# Polar metabolites in plasma of adults with ARDS at enrollment (positive-mode LC-MS, early eluting)

EDTA plasma was taken at enrollment from adults with moderate to severe acute respiratory distress syndrome (ARDS) in a clinical trial of early neuromuscular blockade. Equal numbers of patients had the hyperinflammatory and the hypoinflammatory ARDS phenotype, subtypes defined from clinical variables and plasma protein biomarkers. Metabolites were profiled by untargeted reverse-phase UPLC-MS/MS in positive ion mode; this fraction captures early-eluting polar compounds.

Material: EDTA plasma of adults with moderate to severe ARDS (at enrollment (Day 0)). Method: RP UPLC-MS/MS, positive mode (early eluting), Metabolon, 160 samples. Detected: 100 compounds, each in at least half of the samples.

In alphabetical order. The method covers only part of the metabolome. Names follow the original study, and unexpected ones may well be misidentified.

- 1-Methyladenosine
- 1-Methylinosine
- 1-Methylnicotinamide
- 1-Ribosylimidazoleacetic acid (tentative)
- 2-Amino-4-cyanobutanoic acid
- 2-Hydroxyglutaric acid
- 2-Oxoarginine (tentative)
- 2-Pyrrolidinone
- 3-Amino-2-piperidone
- 3-Aminoisobutyric acid
- 3-Hydroxyisovalerylcarnitine
- 3-Methoxytyrosine
- 3-Phosphoglyceric acid
- 4-Acetamidobutanoic acid
- 5'-Methylthioadenosine
- 5-Hydroxylysine
- ADMA or SDMA
- Alanine
- AMP
- Arginine
- Asparagine
- Aspartic acid
- Betaine
- CAR 3:0
- CAR 4:0;OH
- CAR 6:0
- CAR 6:0;DC
- CAR 8:0;DC
- CAR 8:0;OH
- Choline
- Citrulline
- Creatine
- Creatinine
- Cystathionine
- Cysteine
- Cysteinylglycine
- Cysteinylglycine disulfide (tentative)
- Deoxycarnitine
- Dimethylglycine
- Formiminoglutamic acid
- gamma-Carboxyglutamic acid
- gamma-Glutamylglutamine
- gamma-Glutamylglycine
- gamma-Glutamylhistidine
- gamma-Glutamylisoleucine (tentative)
- gamma-Glutamylleucine
- gamma-Glutamyllysine
- gamma-Glutamylmethionine
- gamma-Glutamylphenylalanine
- gamma-Glutamylthreonine
- gamma-Glutamylvaline
- Glutamic acid
- Glutamine
- Glycerophosphocholine
- Glycerophosphoethanolamine
- Glycine
- Homostachydrine (tentative)
- Hydroxyasparagine (tentative)
- Imidazolepropionic acid
- Indole-3-carboxaldehyde
- Indolelactic acid
- Isoleucine
- Kynurenine
- Leucine
- Lysine
- Methionine sulfone
- Methionine sulfoxide
- N,N,N-Trimethyl-alanylproline betaine
- N,N-Dimethyl-Pro-Pro
- N-Acetylisoputreanine
- N-Acetylputrescine
- N-Methylpipecolic acid
- N-Methylproline
- N1-Acetylspermidine or N8-Acetylspermidine
- N2,N2-Dimethylguanosine
- N6,N6,N6-Trimethyllysine
- N6,N6-Dimethyllysine
- N6-Methyllysine
- Ornithine
- Oxindolylalanine
- Phenylacetylglutamine
- Phenylalanine
- Phosphate
- Phosphocholine
- Phosphoethanolamine
- Pipecolic acid
- Pro-Hyp-Pro
- Proline
- S-Carboxyethylcysteine
- S-Methylcysteine sulfoxide
- Sarcosine
- Serine
- Stachydrine
- Thioproline
- Threonine
- Tiglylcarnitine
- trans-4-Hydroxyproline
- Trimethylamine N-oxide
- Tryptophan
- Urea

The list covers amino acids, gamma-glutamyl dipeptides, short-chain acylcarnitines, modified nucleosides and products of gut microbes such as phenylacetylglutamine, imidazole propionate and trimethylamine N-oxide. Creatinine, urea and several of the modified nucleosides build up when the kidneys work poorly, which is common in critical illness.